Title: Plasmodium falciparum PF3D7_1123100, Calcium-dependent protein kinase 7

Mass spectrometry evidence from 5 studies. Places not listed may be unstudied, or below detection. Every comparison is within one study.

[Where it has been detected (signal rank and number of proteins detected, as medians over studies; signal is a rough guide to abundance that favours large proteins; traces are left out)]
- gametocytes | no. 1400 of 4300 (1 study)
- cultured cells | no. 1800 of 3800 (2 studies, 1400 to 2100)
- stage V gametocytes | no. 1500 of 2300 (1 study)
- asexual blood stage (Plasmodium falciparum with Homo sapiens) | no. 2800 of 5900 (1 study)

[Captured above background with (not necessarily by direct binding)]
- streptavidin pull-downs from schizont-stage Plasmodium falciparum NF54 parasites cultured in human erythrocytes | PfSAMS-GFP-BirA pull-down vs wild-type NF54 control pull-down | quantified only in PfSAMS BioID (n=3)